Triticum aestivum Glucose-6-phosphate isomerase (W5FY62)

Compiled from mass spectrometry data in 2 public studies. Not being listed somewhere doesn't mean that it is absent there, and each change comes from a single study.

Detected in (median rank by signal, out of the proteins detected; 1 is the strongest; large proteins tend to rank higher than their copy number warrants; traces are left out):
endosperm transfer cells  rank 340 of 900 (1 study)
aleurone  rank 420 of 810 (1 study)
sub-aleurone  rank 400 of 710 (1 study)
starchy endosperm  rank 520 of 830 (1 study)

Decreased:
leaf apoplastic fluid of bread wheat (Triticum aestivum) seedlings; resistant ThatcherLr1 vs susceptible Thatcher, both 5 d after leaf rust inoculation: quantified only in Thatcher rust (n=3)